Glycine-rich RNA-binding protein 5, mitochondrial (RBG5) in Arabidopsis thaliana

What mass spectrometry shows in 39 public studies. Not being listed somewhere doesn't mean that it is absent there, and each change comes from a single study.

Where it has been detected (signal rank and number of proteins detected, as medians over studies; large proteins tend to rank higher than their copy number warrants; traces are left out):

- cultured cells	rank 520 of 4700 (2 studies, 240 to 800)
- mature pollen	rank 520 of 3700 (1 study)
- shoot	rank 1100 of 6000 (3 studies, 850 to 1300)
- dry seed	rank 820 of 2800 (1 study)
- seed	rank 1100 of 4600 (2 studies, 800 to 1300)
- leaf	rank 840 of 2300 (4 studies, 540 to 2000)
- root	rank 1500 of 7100 (4 studies, 1000 to 1900)
- cell suspension culture	rank 1300 of 4800 (1 study)
- seedling	rank 1300 of 4900 (13 studies, middle half 940 to 1600)
- rosette	rank 1400 of 3800 (3 studies, 1100 to 1600)
- whole plant	rank 2200 of 4900 (3 studies, 980 to 2700)
- seedling (Arabidopsis thaliana with Actinacidiphila cocklensis)	rank 1500 of 2400 (1 study)
- seedling (Arabidopsis thaliana with Actinacidiphila bryophytorum)	rank 1600 of 2400 (1 study)

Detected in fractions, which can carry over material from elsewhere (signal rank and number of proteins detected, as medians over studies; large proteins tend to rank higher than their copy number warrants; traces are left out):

- chloroplasts	rank 530 of 3700 (1 study)
- cell suspension culture, soluble fraction	rank 860 of 6000 (1 study)

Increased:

- leaves of hydroponically grown Arabidopsis thaliana Col-0 wild-type plants; cold (5 °C, 7 days) in the dark vs 20 °C at standard light, both with dexamethasone: 2.5x
- leaves of 28-day-old Arabidopsis thaliana plants; pNHP2 line vs wild type: 1.5x (n=3)
- rosette leaves of 7-week-old Arabidopsis thaliana Col-0 plants grown in short days; gnat7 knockout vs wild type: 1.6x (n=4)
- seeds of Arabidopsis thaliana Col-0; 72 h vs 48 h after imbibition: 3.6x (n=3)
- Arabidopsis thaliana Col-0 plants; carbon starvation vs control with carbon: 1.8x (n=4)
- Arabidopsis thaliana plants; carbon starvation vs control with carbon, in atg7 knockout: 2.3x (n=4)
- Arabidopsis thaliana plants; carbon starvation vs control with carbon, in atg8 nine-gene mutant: 2x (n=4)

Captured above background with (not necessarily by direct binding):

- oligo(dT) RNA interactome capture pull-downs from leaves of mature Arabidopsis thaliana Col-0 plants; UV crosslinked vs non-crosslinked oligo(dT) capture: 58x (n=4)
- streptavidin pull-downs of mitochondria from Arabidopsis thaliana root cell cultures; MTF BirA mitochondrial pull-down vs wild-type control pull-down: 2.3x (n=3)
- mRACE affinity purifications from Arabidopsis thaliana root cultures; mRACE pull-down of MTF-labelled mitochondria vs wild-type negative control, root cultures: 2.7x (n=3)
- mRACE affinity purifications from seedlings of Arabidopsis thaliana; mRACE pull-down of MTF-labelled mitochondria vs wild-type negative control, seedlings: 4.7x (n=4)